PF3D7_0310400 – N-acetylgalactosaminide beta-1,3-galactosyltransferase, Plasmodium falciparum [O77361]

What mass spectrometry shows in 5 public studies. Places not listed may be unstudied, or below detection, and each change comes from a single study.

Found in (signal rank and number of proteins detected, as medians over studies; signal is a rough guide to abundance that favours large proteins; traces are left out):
- cultured cells (Plasmodium falciparum with Homo sapiens) [#460 of 2500 (1 study)]
- asexual blood stage (Plasmodium falciparum with Homo sapiens) [#750 of 5900 (1 study)]
- gametocytes [#1400 of 4300 (1 study)]
- cultured cells [#1400 of 3800 (2 studies, 1000 to 1800)]

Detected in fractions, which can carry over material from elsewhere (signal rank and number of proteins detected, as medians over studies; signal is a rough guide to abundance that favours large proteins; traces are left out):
- gametocytes, 35-45% sucrose fraction [#360 of 1700 (1 study)]
- gametocytes, 45-60% sucrose fraction [#460 of 1700 (1 study)]

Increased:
- DPL deletion vs wild type, day 9 — Plasmodium falciparum IGP2 gametocytes in cultured human red blood cells — 1.9× (n=4)
- DPL deletion vs wild type, day 12 — Plasmodium falciparum IGP2 gametocytes in cultured human red blood cells — 1.7× (n=4)